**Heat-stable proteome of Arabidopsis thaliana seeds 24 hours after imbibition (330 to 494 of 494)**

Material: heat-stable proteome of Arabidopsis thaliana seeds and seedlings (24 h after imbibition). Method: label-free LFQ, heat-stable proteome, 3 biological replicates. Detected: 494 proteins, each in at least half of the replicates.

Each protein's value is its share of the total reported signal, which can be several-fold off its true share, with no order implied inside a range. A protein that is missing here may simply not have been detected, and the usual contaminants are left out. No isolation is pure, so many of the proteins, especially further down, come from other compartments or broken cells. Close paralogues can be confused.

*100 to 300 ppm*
Symbol,Protein name,Annotated in
AAE3,Oxalate--CoA ligase,cytoplasm
ACR12,ACT domain-containing protein ACR12,plastid and chloroplast
ACT2/ACT8,Actin-2,cytoplasm and cytoskeleton
ADK2,Adenylate kinase 3,cytoplasm
AIG2LA,AIG2-like protein A,
At1g14930,Polyketide cyclase/dehydrase and lipid transport superfamily protein,
At1g77710,Ubiquitin-fold modifier 1,
At2g14880,SWIB/MDM2 domain superfamily protein,
At2g27730,"Uncharacterized protein At2g27730, mitochondrial",mitochondrion
At2g32240,FUNCTIONS IN: molecular_function unknown,
At3g05070,At3g05070,
AT3G54760,dentin sialophosphoprotein-related,
AT4G12290.1,Copper amine oxidase family protein,
At4g13200,"Uncharacterized protein At4g13200, chloroplastic",plastid and chloroplast
At4g36700,Vicilin-like seed storage protein At4g36700,
AT5G03660,Family of unknown function (DUF662),
At5g14910,Heavy metal transport/detoxification superfamily protein,
At5g37475,Translation initiation factor eIF3 subunit,
At5g48480,Uncharacterized protein At5g48480,
ATTI1,Defensin-like protein 195,secreted
BTR1,Protein BTR1,cytoplasm
CAC3,"Acetyl-coenzyme A carboxylase carboxyl transferase subunit alpha, chloroplastic",plastid and chloroplast
CAT3,Catalase-3,peroxisome
CATHB3,Cathepsin B-like protease 3,vacuole
CML43,Probable calcium-binding protein CML43,
COX5B-1,"Cytochrome c oxidase subunit 5b-1, mitochondrial",mitochondrion
CRT2,Calreticulin-2,endoplasmic reticulum
CYP18-4,Peptidyl-prolyl cis-trans isomerase CYP18-4,cytoplasm
CYTB5-E,Cytochrome b5 isoform E,cell membrane and endoplasmic reticulum
DCP5,Protein decapping 5,cytoplasm and p-body
DSS1(I),Protein DELETION OF SUV3 SUPPRESSOR 1(I),
ECT2,YTH domain-containing protein ECT2,cytoplasm and nucleus
EXA1,Protein ESSENTIAL FOR POTEXVIRUS ACCUMULATION 1,cytoplasm and cytosol
FD1,"Ferredoxin-1, chloroplastic",plastid and chloroplast
FD3,"Ferredoxin-3, chloroplastic",plastid and chloroplast
FER,Receptor-like protein kinase FERONIA,cell membrane
FKBP16-3,"Peptidyl-prolyl cis-trans isomerase FKBP16-3, chloroplastic",plastid and chloroplast
GC5,Golgin candidate 5,Golgi and cytoplasm
GDH3,"Glycine cleavage system H protein 3, mitochondrial",mitochondrion
GLY3,"Persulfide dioxygenase ETHE1 homolog, mitochondrial",mitochondrion
HMGB5,High mobility group B protein 5,nucleus
HSP17.6B,17.6 kDa class I heat shock protein 2,cytoplasm
HSP26.5,"26.5 kDa heat shock protein, mitochondrial",mitochondrion
HSP70-7,"Heat shock 70 kDa protein 7, chloroplastic",plastid and chloroplast
HSP90-2/HSP90-3/HSP90-4,Heat shock protein 90-2,cytoplasm
LTP10,Non-specific lipid-transfer protein 10,
MOD1,"Enoyl-[acyl-carrier-protein] reductase [NADH], chloroplastic",plastid and chloroplast
NSP2,Thiohydroximate-O-sulfate sulfur/sulfate-lyase (nitrile-forming) NSP2,
OEP61,Outer envelope protein 61,endoplasmic reticulum and plastid
PHOS32,Universal stress protein PHOS32,plastid and chloroplast
PSBP1,"Oxygen-evolving enhancer protein 2-1, chloroplastic",plastid and chloroplast
RAD23A,Probable ubiquitin receptor RAD23a,nucleus and cytoplasm
rbcL,Ribulose bisphosphate carboxylase large chain,plastid and chloroplast
RD21A,Cysteine proteinase RD21A,vacuole and Golgi
RPL12B/RPL12A/RPL12C,Large ribosomal subunit protein uL11y,
RPL13B,Large ribosomal subunit protein eL13z,cytoplasm
RPL28A,Large ribosomal subunit protein eL28z,cytoplasm and nucleus
RPS25E/RPS25B/RPS25D/…,Small ribosomal subunit protein eS25w,
RPS26A/RPS26B,Small ribosomal subunit protein eS26y,
SDHAF2,"Succinate dehydrogenase assembly factor 2, mitochondrial",mitochondrion
STR16,"Thiosulfate sulfurtransferase 16, chloroplastic",plastid and chloroplast
TOL1,TOM1-like protein 1,membrane
TSB1,"Tryptophan synthase beta chain 1, chloroplastic",plastid and chloroplast
TUFA,"Elongation factor Tu, chloroplastic",plastid and chloroplast
Y14,RNA-binding protein Y14,nucleus and nucleolus

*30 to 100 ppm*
Gene,Protein name,Annotated in
AGAL3,Alpha-galactosidase 3,secreted and cell wall
AGD9,Probable ADP-ribosylation factor GTPase-activating protein AGD9,
AIG2B,Protein AIG2 B,
At1g08370,mRNA-decapping enzyme-like protein,cytoplasm and p-body
At1g14060,GCK domain-containing protein,
At1g16210,unknown protein,
At1g20970,FUNCTIONS IN: molecular_function unknown,
At1g29350,Kinase-related protein of unknown function (DUF1296),
AT1G29980,"Protein of unknown function, DUF642",
AT1G30470,SIT4 phosphatase-associated family protein,
At1g36730,Probable eukaryotic translation initiation factor 5-1,
At1g43560,"Thioredoxin Y2, chloroplastic",plastid and chloroplast
At1g55265,"Protein of unknown function, DUF538",
At1g65010,"Putative WEB family protein At1g65010, chloroplastic",plastid and chloroplast
AT1G66070,Translation initiation factor eIF3 subunit,
At2g01190,Octicosapeptide/Phox/Bem1p family protein,
AT2G02570,nucleic acid binding,
At2g03850,Late embryogenesis abundant protein (LEA) family protein,
At2g20420,"Succinate--CoA ligase [ADP-forming] subunit beta, mitochondrial",mitochondrion
At2g34700,Pollen Ole e 1 allergen and extensin family protein,
At3g06035,Uncharacterized GPI-anchored protein At3g06035,cell membrane
At3g06610,DNA-binding enhancer protein-related,
At3g09350,Fes1A,
AT3G09980.1,Family of unknown function (DUF662),
At3g51730,saposin B domain-containing protein,
At3g53560,Tetratricopeptide repeat (TPR)-like superfamily protein,
At3g53970,Probable proteasome inhibitor,
At3g58600,Adaptin ear-binding coat-associated protein 1 NECAP-1,
At3g62530,ARM repeat superfamily protein,
AT4G09040,RNA-binding (RRM/RBD/RNP motifs) family protein,
At4g27130/At1g54290,Protein translation factor SUI1 homolog 1,
AT5G01670,NAD(P)-linked oxidoreductase superfamily protein,
AT5G04000,unknown protein,
At5g08100,Isoaspartyl peptidase/L-asparaginase 1,
AT5G09390,CD2-binding protein-related,
At5g09620,Octicosapeptide/Phox/Bem1p family protein,
At5g14540,Protein of unknown function (DUF1421),
At5g42220,Ubiquitin-like superfamily protein,
At5g42850,Thioredoxin-like protein Clot,
At5g55135,unknown protein,
BAG4,BAG family molecular chaperone regulator 4,
CAT2,Catalase-2,cytoplasm and cytosol
CBSX3,"CBS domain-containing protein CBSX3, mitochondrial",mitochondrion
CDC48A/CDC48E/CDC48D,Cell division control protein 48 homolog A,nucleus and cytoplasm
CLPB1,Chaperone protein ClpB1,cytoplasm and cytosol
CPN60B3,"Chaperonin 60 subunit beta 3, chloroplastic",plastid and chloroplast
CSD3,Superoxide dismutase [Cu-Zn] 3,peroxisome
CSP3,Cold shock domain-containing protein 3,nucleus and cytoplasm
DUT,Deoxyuridine 5'-triphosphate nucleotidohydrolase,
EBP1,ERBB-3 BINDING PROTEIN 1,nucleus
EIF(ISO)4G1,Eukaryotic translation initiation factor isoform 4G-1,
EML,Embryogenesis-like protein,nucleus
ENODL13,Early nodulin-like protein 13,cell membrane
FBA6,"Fructose-bisphosphate aldolase 6, cytosolic",cytoplasm and cytosol
FLA10,Fasciclin-like arabinogalactan protein 10,cell membrane
FLK,Flowering locus K homology domain,nucleus and cytoplasm
GATC,"Glutamyl-tRNA(Gln) amidotransferase subunit C, chloroplastic/mitochondrial",mitochondrion and plastid
GLX2-2,Hydroxyacylglutathione hydrolase cytoplasmic,cytoplasm
GPX2,Probable glutathione peroxidase 2,cytoplasm and cytosol
GRF3,14-3-3-like protein GF14 psi,cytoplasm and nucleus
GRIP,Protein GRIP,Golgi
GRXC4,Glutaredoxin-C4,cytoplasm
HINT1,Adenylylsulfatase HINT1,peroxisome and plastid
HOP1,Hsp70-Hsp90 organizing protein 1,cytoplasm and nucleus
HOP3,Hsp70-Hsp90 organizing protein 3,cytoplasm and nucleus
HSP17.8,17.8 kDa class I heat shock protein,cytoplasm
LTP6,Non-specific lipid-transfer protein 6,
MIA40,Mitochondrial intermembrane space import and assembly protein 40 homolog,mitochondrion and peroxisome
NDK1,Nucleoside diphosphate kinase 1,peroxisome and nucleus
NFYB1,Nuclear transcription factor Y subunit B-1,nucleus
NTF2,Nuclear transport factor 2,cytoplasm and nucleus
NUP1,Nuclear pore complex protein NUP1,nucleus and nuclear pore complex
OL2,Oleosin 20.3 kDa,lipid droplet and membrane
PAB2/PAB1,Proteasome subunit alpha type-2-B,cytoplasm and nucleus
PDCB4,PLASMODESMATA CALLOSE-BINDING PROTEIN 4,cell membrane and cell junction
PED1,"3-ketoacyl-CoA thiolase 2, peroxisomal",peroxisome and glyoxysome
PEX19-2,Peroxisome biogenesis protein 19-2,cytoplasm and peroxisome
PSB28,"Photosystem II reaction center PSB28 protein, chloroplastic",plastid and chloroplast
PUX1,Plant UBX domain-containing protein 1,cytoplasm
QRT3,Polygalacturonase QRT3,secreted and cell wall
RD29A,Low-temperature-induced 78 kDa protein,cytoplasm
REC1,Protein REDUCED CHLOROPLAST COVERAGE 1,nucleus and cytoplasm
REC2,Protein REDUCED CHLOROPLAST COVERAGE 2,nucleus and cytoplasm
RPI3,"Probable ribose-5-phosphate isomerase 3, chloroplastic",plastid and chloroplast
RPL19A,Large ribosomal subunit protein eL19x,
RPL35A/RPL35C,Large ribosomal subunit protein uL29z,
RPP0B/RPP0C/RPP0A,Large ribosomal subunit protein uL10y,
RPT5A/RPT5B,26S proteasome regulatory subunit 6A homolog A,cytoplasm and nucleus
SG1,"protein SLOW GREEN 1, chloroplastic",plastid and chloroplast
SGT1B,Protein SGT1 homolog B,cytoplasm and nucleus
SWO1,Protein SWOLLEN 1,nucleus
SYD,Chromatin structure-remodeling complex protein SYD,cytoplasm and nucleus
TIM10,Mitochondrial import inner membrane translocase subunit TIM10,mitochondrion
TIM13,Mitochondrial import inner membrane translocase subunit TIM13,mitochondrion
TOL2,TOM1-like protein 2,cytoplasm and membrane
TPP2,Tripeptidyl-peptidase 2,
UP3,Stress-response A/B barrel domain-containing protein UP3,peroxisome
VSR3/VSR4,Vacuolar-sorting receptor 3,membrane and Golgi

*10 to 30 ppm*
Gene name,Protein,Annotated in
PRXQ,"Peroxiredoxin Q, chloroplastic",plastid and chloroplast
RPS18A,Small ribosomal subunit protein uS13z/uS13y/uS13x,cytoplasm